Pseudomonas putida nuoC (NADH-quinone oxidoreductase subunit C/D)

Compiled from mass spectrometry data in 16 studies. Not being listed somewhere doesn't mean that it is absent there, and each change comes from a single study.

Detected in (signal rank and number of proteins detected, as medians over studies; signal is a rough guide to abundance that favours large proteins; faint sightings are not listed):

- cultured cells [no. 190 of 2000 (16 studies, middle half 160 to 230)]

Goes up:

- glucose with acetate vs glucose alone [Pseudomonas putida KT2440 wild-type strain cultures]: 1.5-fold (n=3)
- acetate vs glucose as sole carbon source [rhamnolipid-producing Pseudomonas putida JAG1 (KT2440 derivative) cells grown in M9 mineral medium]: 2.2-fold (n=5)

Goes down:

- CRISPRi PP_0368+PP_0528+PP_0812 vs control strain [Pseudomonas putida KT2440 CRISPRi strains engineered for isoprenol production]: 1.6-fold (n=3)
- CRISPRi PP_0812+PP_2136 vs control strain [Pseudomonas putida KT2440 CRISPRi strains engineered for isoprenol production]: 1.6-fold (n=3)